Mus musculus Mettl21A (Protein N-lysine methyltransferase METTL21A)

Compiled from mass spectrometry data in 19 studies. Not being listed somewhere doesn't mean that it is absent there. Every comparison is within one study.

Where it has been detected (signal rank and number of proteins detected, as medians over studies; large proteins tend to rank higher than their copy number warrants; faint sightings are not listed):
• spinal cord stem cell cultures	no. 2800 of 7700 (1 study)
• colon	no. 3900 of 8800 (1 study)
• B16-F10 cells	no. 3700 of 7400 (1 study)
• tenocytes	no. 3400 of 6200 (1 study)
• calvarial osteoblasts	no. 3000 of 4800 (1 study)
• NIH-3T3 cells	no. 3900 of 6800 (1 study)
• cortical astrocytes	no. 4000 of 6500 (1 study)
• embryonic fibroblasts	no. 4600 of 7600 (6 studies, 4500 to 5100)
• CD8+ T cells	no. 5000 of 7500 (2 studies, 4500 to 5400)
• spinal cord macrophages	no. 5300 of 8400 (1 study)
• IMG microglial cells	no. 5500 of 8100 (1 study)

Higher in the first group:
• activated vs naive — primary B cells from mouse lymph nodes — quantified only in Activated control (n=3)
• Foxn1 overexpression vs GFP control, both in hypoxia — cultured mouse keratinocytes co-cultured with dermal fibroblasts — 2x